B7Z9B7 cDNA FLJ54732, moderately similar to Sorbin and SH3 domain-containing protein 1, Homo sapiens

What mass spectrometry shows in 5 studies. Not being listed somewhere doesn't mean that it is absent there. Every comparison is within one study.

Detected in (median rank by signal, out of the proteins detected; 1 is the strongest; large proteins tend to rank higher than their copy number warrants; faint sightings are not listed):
  colon mucosa; #1000 of 3100 (2 studies, 970 to 1100)
  colon; #1400 of 3500 (2 studies, 1100 to 1800)
  colorectal tumor; #2200 of 3300 (1 study)

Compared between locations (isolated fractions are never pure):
  blood vessels vs alveoli — laser-microdissected formalin-fixed paraffin-embedded lung sections from people with idiopathic pulmonary fibrosis — 10-fold higher (n=3)